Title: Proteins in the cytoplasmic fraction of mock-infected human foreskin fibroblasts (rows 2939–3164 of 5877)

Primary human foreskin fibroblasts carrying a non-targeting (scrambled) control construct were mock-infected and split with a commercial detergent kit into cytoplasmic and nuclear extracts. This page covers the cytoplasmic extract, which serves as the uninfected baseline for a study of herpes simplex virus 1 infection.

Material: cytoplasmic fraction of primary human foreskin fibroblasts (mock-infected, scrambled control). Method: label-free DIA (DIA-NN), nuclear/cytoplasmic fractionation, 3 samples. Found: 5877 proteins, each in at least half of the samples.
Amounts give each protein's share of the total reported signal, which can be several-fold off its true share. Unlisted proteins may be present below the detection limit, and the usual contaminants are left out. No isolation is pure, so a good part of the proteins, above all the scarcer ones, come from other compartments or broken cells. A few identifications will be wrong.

2939. DGKZ – Diacylglycerol kinase zeta [Q13574] | 36 ppm, annotated in: nucleus and cytoplasm
2940. TIMM23 – Mitochondrial import inner membrane translocase subunit Tim23 [O14925] | 36 ppm, annotated in: mitochondrion
2941. DNAJB6 – DnaJ homolog subfamily B member 6 [O75190] | 36 ppm, annotated in: cytoplasm and perinuclear region
2942. EOGT – EGF domain-specific O-linked N-acetylglucosamine transferase [Q5NDL2] | 36 ppm, annotated in: endoplasmic reticulum
2943. TMEM70 – Transmembrane protein 70, mitochondrial [Q9BUB7] | 36 ppm, annotated in: mitochondrion
2944. ATM – Serine-protein kinase ATM [Q13315] | 36 ppm, annotated in: nucleus and cytoplasmic vesicle
2945. BNIP1 – Vesicle transport protein SEC20 [Q12981] | 36 ppm, annotated in: endoplasmic reticulum and mitochondrion
2946. RRP9 – U3 small nucleolar RNA-interacting protein 2 [O43818] | 36 ppm, annotated in: nucleus and nucleolus
2947. MPRIP – Myosin phosphatase Rho-interacting protein [Q6WCQ1] | 36 ppm, annotated in: cytoplasm and cytoskeleton
2948. SCARB1 – Scavenger receptor class B member 1 [Q8WTV0] | 36 ppm, annotated in: cell membrane and membrane
2949. STX3 – Syntaxin-3 [Q13277] | 36 ppm, annotated in: apical cell membrane and nucleus
2950. NELFA – Negative elongation factor A [Q9H3P2] | 36 ppm, annotated in: nucleus
2951. RBM8A – RNA-binding protein 8A [Q9Y5S9] | 36 ppm, annotated in: nucleus and cytoplasm
2952. LAMTOR2 – Ragulator complex protein LAMTOR2 [Q9Y2Q5] | 36 ppm, annotated in: late endosome membrane and lysosome
2953. COMMD2 – COMM domain-containing protein 2 [Q86X83] | 36 ppm, annotated in: cytoplasm
2954. CNOT11 – CCR4-NOT transcription complex subunit 11 [Q9UKZ1] | 36 ppm, annotated in: cytoplasm and nucleus
2955. RABEP1 – Rab GTPase-binding effector protein 1 [Q15276] | 36 ppm, annotated in: cytoplasm and early endosome
2956. REPS1 – RalBP1-associated Eps domain-containing protein 1 [Q96D71] | 36 ppm, annotated in: membrane and clathrin-coated pit
2957. BCKDHA – 2-oxoisovalerate dehydrogenase subunit alpha, mitochondrial [P12694] | 36 ppm, annotated in: mitochondrion
2958. SCO2 – Protein SCO2 homolog, mitochondrial [O43819] | 36 ppm, annotated in: mitochondrion
2959. AARS2 – Alanine--tRNA ligase, mitochondrial [Q5JTZ9] | 36 ppm, annotated in: mitochondrion
2960. USP11 – Ubiquitin carboxyl-terminal hydrolase 11 [P51784] | 36 ppm, annotated in: nucleus and cytoplasm
2961. COMMD7 – COMM domain-containing protein 7 [Q86VX2] | 36 ppm, annotated in: cytoplasmic vesicle
2962. PTK2 – Focal adhesion kinase 1 [Q05397] | 36 ppm, annotated in: cell junction and focal adhesion
2963. UPP1 – Uridine phosphorylase 1 [Q16831] | 36 ppm
2964. F3 – Tissue factor [P13726] | 36 ppm, annotated in: membrane and secreted
2965. NHLRC2 – NHL repeat-containing protein 2 [Q8NBF2] | 36 ppm, annotated in: cytoplasm and cytosol
2966. MRE11 – Double-strand break repair protein MRE11 [P49959] | 36 ppm, annotated in: nucleus and chromosome
2967. PXK – PX domain-containing protein kinase-like protein [Q7Z7A4] | 36 ppm, annotated in: cytoplasm and cell membrane
2968. RBM5 – RNA-binding protein 5 [P52756] | 36 ppm, annotated in: nucleus
2969. MECP2 – Methyl-CpG-binding protein 2 [P51608] | 36 ppm, annotated in: nucleus
2970. ANP32E – Acidic leucine-rich nuclear phosphoprotein 32 family member E [Q9BTT0] | 36 ppm, annotated in: cytoplasm and nucleus
2971. GOLGA5 – Golgin subfamily A member 5 [Q8TBA6] | 36 ppm, annotated in: Golgi
2972. PSMG3 – Proteasome assembly chaperone 3 [Q9BT73] | 36 ppm
2973. CARNMT1 – Carnosine N-methyltransferase [Q8N4J0] | 36 ppm, annotated in: cytoplasm and cytosol
2974. PTTG1IP – Pituitary tumor-transforming gene 1 protein-interacting protein [P53801] | 36 ppm, annotated in: membrane and cytoplasm
2975. PPID – Peptidyl-prolyl cis-trans isomerase D [Q08752] | 36 ppm, annotated in: cytoplasm and nucleus
2976. WBP2 – WW domain-binding protein 2 [Q969T9] | 36 ppm, annotated in: cytoplasm and nucleus
2977. PRRC2A – Protein PRRC2A [P48634] | 36 ppm, annotated in: cytoplasm and nucleus
2978. UBE2C – Ubiquitin-conjugating enzyme E2 C [O00762] | 36 ppm
2979. PCCA – Propionyl-CoA carboxylase alpha chain, mitochondrial [P05165] | 36 ppm, annotated in: mitochondrion
2980. SYNE1 – Nesprin-1 [Q8NF91] | 36 ppm, annotated in: nucleus and cytoplasm
2981. SEPTIN8 – Septin-8 [Q92599] | 36 ppm, annotated in: cytoplasm and cytoskeleton
2982. SF3A3 – Splicing factor 3A subunit 3 [Q12874] | 36 ppm, annotated in: nucleus
2983. PRRX1 – Paired mesoderm homeobox protein 1 [P54821] | 36 ppm, annotated in: nucleus
2984. HECTD3 – E3 ubiquitin-protein ligase HECTD3 [Q5T447] | 36 ppm, annotated in: cytoplasm and perinuclear region
2985. GM2A – Ganglioside GM2 activator [P17900] | 36 ppm, annotated in: lysosome
2986. RABGGTB – Geranylgeranyl transferase type-2 subunit beta [P53611] | 35 ppm
2987. PELO – Protein pelota homolog [Q9BRX2] | 35 ppm, annotated in: cytoplasm
2988. NCAPH – Condensin complex subunit 2 [Q15003] | 35 ppm, annotated in: nucleus and cytoplasm
2989. CWC15 – Spliceosome-associated protein CWC15 homolog [Q9P013] | 35 ppm, annotated in: nucleus
2990. YTHDC2 – 3'-5' RNA helicase YTHDC2 [Q9H6S0] | 35 ppm, annotated in: cytoplasm and perinuclear region
2991. NAA10 – N-alpha-acetyltransferase 10 [P41227] | 35 ppm, annotated in: cytoplasm and nucleus
2992. RNF31 – E3 ubiquitin-protein ligase RNF31 [Q96EP0] | 35 ppm, annotated in: cytoplasm
2993. BABAM2 – BRISC and BRCA1-A complex member 2 [Q9NXR7] | 35 ppm, annotated in: cytoplasm and nucleus
2994. MAP3K20 – Mitogen-activated protein kinase kinase kinase 20 [Q9NYL2] | 35 ppm, annotated in: cytoplasm and nucleus
2995. CDH11 – Cadherin-11 [P55287] | 35 ppm, annotated in: cell membrane
2996. JAGN1 – Protein jagunal homolog 1 [Q8N5M9] | 35 ppm, annotated in: endoplasmic reticulum
2997. ERH – Enhancer of rudimentary homolog [P84090] | 35 ppm, annotated in: nucleus
2998. MRPL47 – Large ribosomal subunit protein uL29m [Q9HD33] | 35 ppm, annotated in: mitochondrion
2999. ACTL6A – Actin-like protein 6A [O96019] | 35 ppm, annotated in: nucleus
3000. UBE3A – Ubiquitin-protein ligase E3A [Q05086] | 35 ppm, annotated in: cytoplasm and nucleus
3001. SLC27A1 – Long-chain fatty acid transport protein 1 [Q6PCB7] | 35 ppm, annotated in: cell membrane and endomembrane system
3002. BCL2L13 – Bcl-2-like protein 13 [Q9BXK5] | 35 ppm, annotated in: mitochondrion and nucleus
3003. POLE3 – DNA polymerase epsilon subunit 3 [Q9NRF9] | 35 ppm, annotated in: nucleus
3004. RAB11FIP5 – Rab11 family-interacting protein 5 [Q9BXF6] | 35 ppm, annotated in: cytoplasm and recycling endosome membrane
3005. DOCK5 – Dedicator of cytokinesis protein 5 [Q9H7D0] | 35 ppm, annotated in: cytoplasm and cell membrane
3006. PITHD1 – PITH domain-containing protein 1 [Q9GZP4] | 35 ppm, annotated in: cytoplasm
3007. PLA2G15 – Lysosomal phospholipase A and acyltransferase [Q8NCC3] | 35 ppm, annotated in: lysosome and secreted
3008. MACROD1 – ADP-ribose glycohydrolase MACROD1 [Q9BQ69] | 35 ppm, annotated in: nucleus
3009. UBE4A – Ubiquitin conjugation factor E4 A [Q14139] | 35 ppm, annotated in: cytoplasm
3010. CHRAC1 – Chromatin accessibility complex protein 1 [Q9NRG0] | 35 ppm, annotated in: nucleus
3011. UCKL1 – Uridine-cytidine kinase-like 1 [Q9NWZ5] | 35 ppm, annotated in: cytoplasm and nucleus
3012. HTRA2 – Serine protease HTRA2, mitochondrial [O43464] | 35 ppm, annotated in: mitochondrion and endoplasmic reticulum
3013. ADAM9 – Disintegrin and metalloproteinase domain-containing protein 9 [Q13443] | 35 ppm, annotated in: cell membrane and secreted
3014. TBC1D2B – TBC1 domain family member 2B [Q9UPU7] | 35 ppm, annotated in: early endosome
3015. LSM8 – U6 snRNA-associated Sm-like protein LSm8 [O95777] | 35 ppm, annotated in: nucleus
3016. PIGS – GPI-anchor transamidase component PIGS [Q96S52] | 35 ppm, annotated in: endoplasmic reticulum
3017. LMAN2L – VIP36-like protein [Q9H0V9] | 35 ppm, annotated in: endoplasmic reticulum and Golgi
3018. SNRPC – U1 small nuclear ribonucleoprotein C [P09234] | 35 ppm, annotated in: nucleus
3019. COMMD10 – COMM domain-containing protein 10 [Q9Y6G5] | 35 ppm, annotated in: cytoplasm and nucleus
3020. NUDT4 – Diphosphoinositol polyphosphate phosphohydrolase 2 [Q9NZJ9] | 35 ppm, annotated in: cytoplasm
3021. DDX46 – Probable ATP-dependent RNA helicase DDX46 [Q7L014] | 35 ppm, annotated in: nucleus and cajal body
3022. DYNLL1 – Dynein light chain 1, cytoplasmic [P63167] | 35 ppm, annotated in: cytoplasm and cytoskeleton
3023. RFT1 – Man(5)GlcNAc(2)-PP-dolichol translocation protein RFT1 [Q96AA3] | 35 ppm, annotated in: endoplasmic reticulum
3024. ZC2HC1A – Zinc finger C2HC domain-containing protein 1A [Q96GY0] | 35 ppm
3025. MIEN1 – Migration and invasion enhancer 1 [Q9BRT3] | 35 ppm, annotated in: cytoplasm and cytosol
3026. UBE2E3/UBE2E2 – Ubiquitin-conjugating enzyme E2 E3 [Q969T4] | 35 ppm, annotated in: nucleus and cytoplasm
3027. Mgu – Uroporphyrinogen-III synthase [P10746] | 35 ppm, annotated in: cytoplasm and cytosol
3028. EML3 – Echinoderm microtubule-associated protein-like 3 [Q32P44] | 35 ppm, annotated in: cytoplasm and cytoskeleton
3029. WAPL – Wings apart-like protein homolog [Q7Z5K2] | 35 ppm, annotated in: nucleus and chromosome
3030. TMEM41B – Transmembrane protein 41B [Q5BJD5] | 35 ppm, annotated in: endoplasmic reticulum and endomembrane system
3031. TIMM21 – Mitochondrial import inner membrane translocase subunit Tim21 [Q9BVV7] | 35 ppm, annotated in: mitochondrion
3032. CDK11B – Cyclin-dependent kinase 11B [P21127] | 35 ppm, annotated in: cytoplasm and nucleus
3033. SHMT1 – Serine hydroxymethyltransferase, cytosolic [P34896] | 35 ppm, annotated in: cytoplasm
3034. PLSCR3 – Phospholipid scramblase 3 [Q9NRY6] | 35 ppm, annotated in: mitochondrion and nucleus
3035. MFF – Mitochondrial fission factor [Q9GZY8] | 35 ppm, annotated in: mitochondrion and peroxisome
3036. LIMS2 – LIM and senescent cell antigen-like-containing domain protein 2 [Q7Z4I7] | 35 ppm, annotated in: nucleus and cell junction
3037. IGFBP7 – Insulin-like growth factor-binding protein 7 [Q16270] | 35 ppm, annotated in: secreted
3038. NTMT1 – N-terminal Xaa-Pro-Lys N-methyltransferase 1 [Q9BV86] | 35 ppm, annotated in: nucleus
3039. POLR2H – DNA-directed RNA polymerases I, II, and III subunit RPABC3 [P52434] | 35 ppm, annotated in: nucleus and nucleolus
3040. BCL2L1 – Bcl-2-like protein 1 [Q07817] | 35 ppm, annotated in: mitochondrion and cytoplasmic vesicle
3041. NDUFAF3 – NADH dehydrogenase [ubiquinone] 1 alpha subcomplex assembly factor 3 [Q9BU61] | 35 ppm, annotated in: nucleus and mitochondrion
3042. EXT2 – Exostosin-2 [Q93063] | 35 ppm, annotated in: Golgi and endoplasmic reticulum
3043. MAP4K4 – Mitogen-activated protein kinase kinase kinase kinase 4 [O95819] | 35 ppm, annotated in: cytoplasm
3044. DDI2 – Protein DDI1 homolog 2 [Q5TDH0] | 35 ppm, annotated in: cytoplasm and cytosol
3045. POGLUT1 – Protein O-glucosyltransferase 1 [Q8NBL1] | 35 ppm, annotated in: endoplasmic reticulum
3046. RGS10 – Regulator of G-protein signaling 10 [O43665] | 34 ppm, annotated in: cytoplasm and cytosol
3047. NES – Nestin [P48681] | 34 ppm
3048. RBM10 – RNA-binding protein 10 [P98175] | 34 ppm, annotated in: nucleus
3049. SNU13 – NHP2-like protein 1 [P55769] | 34 ppm, annotated in: nucleus and nucleolus
3050. DOCK6/DOCK7 – Dedicator of cytokinesis protein 6 [Q96HP0] | 34 ppm, annotated in: cytoplasm and perinuclear region
3051. NUDCD2 – NudC domain-containing protein 2 [Q8WVJ2] | 34 ppm, annotated in: chromosome and centromere
3052. CDK1 – Cyclin-dependent kinase 1 [P06493] | 34 ppm, annotated in: nucleus and cytoplasm
3053. RNF181 – E3 ubiquitin-protein ligase RNF181 [Q9P0P0] | 34 ppm
3054. PLEKHA5 – Pleckstrin homology domain-containing family A member 5 [Q9HAU0] | 34 ppm, annotated in: cytoplasm
3055. CCDC93 – Coiled-coil domain-containing protein 93 [Q567U6] | 34 ppm, annotated in: early endosome
3056. NR3C1 – Glucocorticoid receptor [P04150] | 34 ppm, annotated in: cytoplasm and nucleus
3057. MSRA – Mitochondrial peptide methionine sulfoxide reductase [Q9UJ68] | 34 ppm, annotated in: mitochondrion and cytoplasm
3058. LEMD3 – Inner nuclear membrane protein Man1 [Q9Y2U8] | 34 ppm, annotated in: nucleus
3059. ASCC2 – Activating signal cointegrator 1 complex subunit 2 [Q9H1I8] | 34 ppm, annotated in: nucleus
3060. NIF3L1 – NIF3-like protein 1 [Q9GZT8] | 34 ppm, annotated in: cytoplasm and nucleus
3061. RING1 – E3 ubiquitin-protein ligase RING1 [Q06587] | 34 ppm, annotated in: nucleus
3062. SMC3 – Structural maintenance of chromosomes protein 3 [Q9UQE7] | 34 ppm, annotated in: nucleus and chromosome
3063. PIGK – GPI-anchor transamidase [Q92643] | 34 ppm, annotated in: endoplasmic reticulum
3064. TMEM47 – Transmembrane protein 47 [Q9BQJ4] | 34 ppm, annotated in: membrane and cell junction
3065. CASP7 – Caspase-7 [P55210] | 34 ppm, annotated in: cytoplasm and cytosol
3066. ANKRD13A – Ankyrin repeat domain-containing protein 13A [Q8IZ07] | 34 ppm, annotated in: cell membrane and late endosome
3067. TBCE – Tubulin-specific chaperone E [Q15813] | 34 ppm, annotated in: cytoplasm and cytoskeleton
3068. TRAPPC1 – Trafficking protein particle complex subunit 1 [Q9Y5R8] | 34 ppm, annotated in: Golgi and endoplasmic reticulum
3069. ACOX1 – Peroxisomal acyl-coenzyme A oxidase 1 [Q15067] | 34 ppm, annotated in: peroxisome
3070. POLR1D – DNA-directed RNA polymerases I and III subunit RPAC2 [P0DPB6] | 34 ppm, annotated in: nucleus and nucleolus
3071. BACC1 – BPTF-associated chromatin complex component 1 [Q8IXM2] | 34 ppm, annotated in: nucleus
3072. PKN2 – Serine/threonine-protein kinase N2 [Q16513] | 34 ppm, annotated in: cytoplasm and nucleus
3073. QPCTL – Glutaminyl-peptide cyclotransferase-like protein [Q9NXS2] | 34 ppm, annotated in: Golgi
3074. SVIL – Supervillin [O95425] | 34 ppm, annotated in: cell membrane and cytoplasm
3075. COG6 – Conserved oligomeric Golgi complex subunit 6 [Q9Y2V7] | 34 ppm, annotated in: Golgi
3076. CPAP – Centrosomal P4.1-associated protein [Q9HC77] | 34 ppm, annotated in: cytoplasm and cytoskeleton
3077. DBT – Lipoamide acyltransferase component of branched-chain alpha-keto acid dehydrogenase complex, mitochondrial [P11182] | 34 ppm, annotated in: mitochondrion
3078. SNAP23 – Synaptosomal-associated protein 23 [O00161] | 34 ppm, annotated in: cell membrane and synapse
3079. ABCC1 – Multidrug resistance-associated protein 1 [P33527] | 34 ppm, annotated in: cell membrane and basolateral cell membrane
3080. ACE – Angiotensin-converting enzyme [P12821] | 34 ppm, annotated in: cell membrane and cytoplasm
3081. TSNAX – Translin-associated protein X [Q99598] | 34 ppm, annotated in: cytoplasm and perinuclear region
3082. COL15A1 – Collagen alpha-1(XV) chain [P39059] | 34 ppm, annotated in: secreted and extracellular space
3083. HNMT – Histamine N-methyltransferase [P50135] | 34 ppm, annotated in: cytoplasm
3084. SLC30A1 – Proton-coupled zinc antiporter SLC30A1 [Q9Y6M5] | 34 ppm, annotated in: cell membrane and basolateral cell membrane
3085. COMMD5 – COMM domain-containing protein 5 [Q9GZQ3] | 34 ppm, annotated in: cytoplasm and nucleus
3086. UBR5 – E3 ubiquitin-protein ligase UBR5 [O95071] | 34 ppm, annotated in: nucleus and cytoplasm
3087. RPL22L1 – Ribosomal protein eL22-like [Q6P5R6] | 34 ppm
3088. ACADS – Short-chain specific acyl-CoA dehydrogenase, mitochondrial [P16219] | 34 ppm, annotated in: mitochondrion
3089. MRPL48 – Large ribosomal subunit protein mL48 [Q96GC5] | 34 ppm, annotated in: mitochondrion
3090. ARHGAP5 – Rho GTPase-activating protein 5 [Q13017] | 34 ppm, annotated in: cytoplasm and cell membrane
3091. TEX264 – Testis-expressed protein 264 [Q9Y6I9] | 34 ppm, annotated in: endoplasmic reticulum and cytoplasmic vesicle
3092. MAGI1 – Membrane-associated guanylate kinase, WW and PDZ domain-containing protein 1 [Q96QZ7] | 34 ppm, annotated in: cell junction and tight junction
3093. PPP6R2 – Serine/threonine-protein phosphatase 6 regulatory subunit 2 [O75170] | 34 ppm, annotated in: cytoplasm
3094. SETD3 – Actin-histidine N-methyltransferase [Q86TU7] | 34 ppm, annotated in: cytoplasm and nucleus
3095. MALT1 – Mucosa-associated lymphoid tissue lymphoma translocation protein 1 [Q9UDY8] | 34 ppm, annotated in: cytoplasm and perinuclear region
3096. CHST3 – Carbohydrate sulfotransferase 3 [Q7LGC8] | 34 ppm, annotated in: Golgi
3097. TMEM181 – Transmembrane protein 181 [Q9P2C4] | 34 ppm, annotated in: membrane
3098. EXOC6B – Exocyst complex component 6B [Q9Y2D4] | 34 ppm
3099. PDCL – Phosducin-like protein [Q13371] | 34 ppm, annotated in: cell projection and cilium
3100. LSG1 – Large subunit GTPase 1 homolog [Q9H089] | 34 ppm, annotated in: cytoplasm and endoplasmic reticulum
3101. SCYL2 – SCY1-like protein 2 [Q6P3W7] | 33 ppm, annotated in: cytoplasmic vesicle and clathrin-coated vesicle
3102. RABEPK – Rab9 effector protein with kelch motifs [Q7Z6M1] | 33 ppm, annotated in: cytoplasm and endosome membrane
3103. LCLAT1 – Lysocardiolipin acyltransferase 1 [Q6UWP7] | 33 ppm, annotated in: endoplasmic reticulum
3104. STX8 – Syntaxin-8 [Q9UNK0] | 33 ppm, annotated in: membrane
3105. ADPGK – ADP-dependent glucokinase [Q9BRR6] | 33 ppm, annotated in: secreted
3106. TELO2 – Telomere length regulation protein TEL2 homolog [Q9Y4R8] | 33 ppm, annotated in: cytoplasm and membrane
3107. TAB1 – TGF-beta-activated kinase 1 and MAP3K7-binding protein 1 [Q15750] | 33 ppm, annotated in: cytoplasm and cytosol
3108. MAP3K4 – Mitogen-activated protein kinase kinase kinase 4 [Q9Y6R4] | 33 ppm, annotated in: cytoplasm and perinuclear region
3109. MVB12A – Multivesicular body subunit 12A [Q96EY5] | 33 ppm, annotated in: cytoplasm and nucleus
3110. ATP6V1D – V-type proton ATPase subunit D [Q9Y5K8] | 33 ppm, annotated in: membrane and cytoplasmic vesicle
3111. MDP1 – Magnesium-dependent phosphatase 1 [Q86V88] | 33 ppm
3112. PUS1 – Pseudouridylate synthase 1 homolog [Q9Y606] | 33 ppm, annotated in: mitochondrion and nucleus
3113. CXXC1 – CXXC-type zinc finger protein 1 [Q9P0U4] | 33 ppm, seen in 2 of 3, annotated in: nucleus
3114. PRP4K – Serine/threonine-protein kinase PRP4 homolog [Q13523] | 33 ppm, annotated in: nucleus and chromosome
3115. GIT2 – ARF GTPase-activating protein GIT2 [Q14161] | 33 ppm
3116. ZC3H4 – Zinc finger CCCH domain-containing protein 4 [Q9UPT8] | 33 ppm, annotated in: chromosome
3117. PYM1 – Partner of Y14 and mago [Q9BRP8] | 33 ppm, annotated in: cytoplasm and nucleus
3118. CLN5 – Bis(monoacylglycero)phosphate synthase CLN5 [O75503] | 33 ppm, annotated in: lysosome and membrane
3119. PEX11B – Peroxisomal membrane protein 11B [O96011] | 33 ppm, annotated in: peroxisome
3120. LACTB – Serine beta-lactamase-like protein LACTB, mitochondrial [P83111] | 33 ppm, annotated in: mitochondrion
3121. ABCD1 – ATP-binding cassette sub-family D member 1 [P33897] | 33 ppm, annotated in: peroxisome and mitochondrion
3122. ATXN3 – Ataxin-3 [P54252] | 33 ppm, annotated in: nucleus and lysosome
3123. BABAM1 – BRISC and BRCA1-A complex member 1 [Q9NWV8] | 33 ppm, annotated in: cytoplasm and nucleus
3124. PATL1 – Protein PAT1 homolog 1 [Q86TB9] | 33 ppm, annotated in: cytoplasm and p-body
3125. SUPT5H – Transcription elongation factor SPT5 [O00267] | 33 ppm, annotated in: nucleus
3126. NHERF2 – Na(+)/H(+) exchange regulatory cofactor NHE-RF2 [Q15599] | 33 ppm, annotated in: endomembrane system and nucleus
3127. C3 – Complement C3 [P01024] | 33 ppm, annotated in: secreted and cell surface
3128. HDHD5 – Haloacid dehalogenase-like hydrolase domain-containing 5 [Q9BXW7] | 33 ppm
3129. CC2D1B – Coiled-coil and C2 domain-containing protein 1B [Q5T0F9] | 33 ppm, annotated in: nucleus
3130. GGCT – Gamma-glutamylcyclotransferase [O75223] | 33 ppm
3131. MT-ND1 – NADH-ubiquinone oxidoreductase chain 1 [P03886] | 33 ppm, annotated in: mitochondrion
3132. FAM83G – Protein FAM83G [A6ND36] | 33 ppm, annotated in: cytoplasm and cytosol
3133. RTN2 – Reticulon-2 [O75298] | 33 ppm, annotated in: endoplasmic reticulum and sarcoplasmic reticulum membrane
3134. NDUFV3 – NADH dehydrogenase [ubiquinone] flavoprotein 3, mitochondrial [P56181] | 33 ppm, annotated in: mitochondrion
3135. ARK2N – Protein ARK2N [Q96B23] | 33 ppm, annotated in: nucleus
3136. HMGN1 – Non-histone chromosomal protein HMG-14 [P05114] | 33 ppm, annotated in: nucleus and cytoplasm
3137. ARFIP2 – Arfaptin-2 [P53365] | 33 ppm, annotated in: Golgi
3138. CNPY3 – Protein canopy homolog 3 [Q9BT09] | 33 ppm, annotated in: endoplasmic reticulum
3139. THG1L – Probable tRNA(His) guanylyltransferase [Q9NWX6] | 33 ppm, annotated in: cytoplasm and mitochondrion
3140. MCCC2 – Methylcrotonoyl-CoA carboxylase beta chain, mitochondrial [Q9HCC0] | 33 ppm, annotated in: mitochondrion
3141. RPAP3 – RNA polymerase II-associated protein 3 [Q9H6T3] | 33 ppm
3142. MOB3A – MOB kinase activator 3A [Q96BX8] | 33 ppm
3143. EIPR1 – EARP and GARP complex-interacting protein 1 [Q53HC9] | 33 ppm, annotated in: Golgi
3144. SLC35E1 – Solute carrier family 35 member E1 [Q96K37] | 33 ppm, annotated in: membrane
3145. WNT5B – Protein Wnt-5b [Q9H1J7] | 33 ppm, annotated in: secreted and extracellular space
3146. DENND2B – DENN domain-containing protein 2B [P78524] | 33 ppm, annotated in: cytoplasm and cell cortex
3147. FOXRED1 – FAD-dependent oxidoreductase domain-containing protein 1 [Q96CU9] | 33 ppm, annotated in: mitochondrion
3148. COG8 – Conserved oligomeric Golgi complex subunit 8 [Q96MW5] | 33 ppm, annotated in: Golgi
3149. CIAO1 – Probable cytosolic iron-sulfur protein assembly protein CIAO1 [O76071] | 33 ppm, annotated in: cytoplasm
3150. AEBP1 – Adipocyte enhancer-binding protein 1 [Q8IUX7] | 33 ppm, annotated in: secreted and cytoplasm
3151. CARMIL1 – F-actin-uncapping protein LRRC16A [Q5VZK9] | 33 ppm, annotated in: cytoplasm and cytoskeleton
3152. ACSS3 – Acyl-CoA synthetase short-chain family member 3, mitochondrial [Q9H6R3] | 33 ppm, annotated in: mitochondrion
3153. TMEM87A – Transmembrane protein 87A [Q8NBN3] | 33 ppm, annotated in: cell membrane and Golgi
3154. TFIP11 – Tuftelin-interacting protein 11 [Q9UBB9] | 33 ppm, annotated in: cytoplasm and nucleus
3155. EPN1 – Epsin-1 [Q9Y6I3] | 32 ppm, annotated in: cytoplasm and cell membrane
3156. SH3RF1 – E3 ubiquitin-protein ligase SH3RF1 [Q7Z6J0] | 32 ppm, annotated in: cytoplasm and perinuclear region
3157. SUMO2 – Small ubiquitin-related modifier 2 [P61956] | 32 ppm, annotated in: nucleus and pml body
3158. NPEPL1 – Probable aminopeptidase NPEPL1 [Q8NDH3] | 32 ppm
3159. NCOR2 – Nuclear receptor corepressor 2 [Q9Y618] | 32 ppm, annotated in: nucleus
3160. COL7A1 – Collagen alpha-1(VII) chain [Q02388] | 32 ppm, annotated in: secreted and extracellular space
3161. UBQLN1 – Ubiquilin-1 [Q9UMX0] | 32 ppm, annotated in: cytoplasm and nucleus
3162. CHMP3 – Charged multivesicular body protein 3 [Q9Y3E7] | 32 ppm, annotated in: cytoplasm and cytosol
3163. FNTB – Protein farnesyltransferase subunit beta [P49356] | 32 ppm
3164. KMT2C – Histone-lysine N-methyltransferase 2C [Q8NEZ4] | 32 ppm, annotated in: nucleus